LOC100285153, Dynamin-related protein 1C, Zea mays [C0PHK6]

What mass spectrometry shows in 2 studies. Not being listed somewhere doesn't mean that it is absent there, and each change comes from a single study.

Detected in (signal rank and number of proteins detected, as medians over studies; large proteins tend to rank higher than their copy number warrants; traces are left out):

• root; rank 840 of 5200 (1 study)

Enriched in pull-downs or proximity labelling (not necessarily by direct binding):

• BAM1D-TurboID pull-down vs LTI6A-TurboID control pull-down — streptavidin pull-downs from shoot apices of maize plants treated with biotin — quantified only in BAM1D-Turbo (n=3)
• BAM1D-TurboID pull-down vs non-transgenic pull-down — streptavidin pull-downs from shoot apices of maize plants treated with biotin vs streptavidin pull-downs from shoot apices of maize non-transgenic plants treated with biotin — quantified only in BAM1D-Turbo (n=3)